Plasmodium falciparum PF3D7_1466900, Rhoptry protein

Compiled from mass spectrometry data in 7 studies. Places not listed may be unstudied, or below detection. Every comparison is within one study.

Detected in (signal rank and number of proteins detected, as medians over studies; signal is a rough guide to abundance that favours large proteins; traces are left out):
gametocytes — rank 180 of 4300 (1 study)
asexual blood stage (Plasmodium falciparum with Homo sapiens) — rank 1100 of 5900 (1 study)
cultured cells — rank 1200 of 3800 (2 studies, 920 to 1400)
cultured cells (Plasmodium falciparum with Homo sapiens) — rank 1300 of 2500 (1 study)

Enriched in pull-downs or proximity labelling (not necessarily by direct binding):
streptavidin pull-downs from Plasmodium falciparum PfPhIL1-BirA-GFP blood-stage parasites vs streptavidin pull-downs from Plasmodium falciparum 3D7 blood-stage parasites; PhIL1-BirA-GFP with biotin vs wild-type 3D7 with biotin: 3.1x (n=2)
anti-HA immunoprecipitates from Plasmodium falciparum DiCre clone II3 parasites in human erythrocytes at 16 h post-invasion; PfAP2-P-3HA pull-down vs control pull-down: 2.7x (n=3)
streptavidin pull-downs from schizont-stage Plasmodium falciparum NF54 parasites cultured in human erythrocytes; PfSAMS-GFP-BirA pull-down vs wild-type NF54 control pull-down: quantified only in PfSAMS BioID (n=3)